JEQ12_012011, ATP synthase subunit alpha in Ovis aries

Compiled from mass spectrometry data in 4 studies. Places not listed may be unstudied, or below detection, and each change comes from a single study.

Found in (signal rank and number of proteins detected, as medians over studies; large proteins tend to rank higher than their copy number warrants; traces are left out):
liver	no. 28 of 4800 (1 study)
lymphatic muscle cells	no. 56 of 770 (1 study)
sperm	no. 56 of 580 (1 study)

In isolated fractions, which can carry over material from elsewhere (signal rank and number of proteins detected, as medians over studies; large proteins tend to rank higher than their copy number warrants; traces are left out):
amniotic epithelial cells, culture medium	no. 180 of 2400 (1 study)
amniotic epithelial cells, microvesicle-depleted culture medium	no. 400 of 2100 (1 study)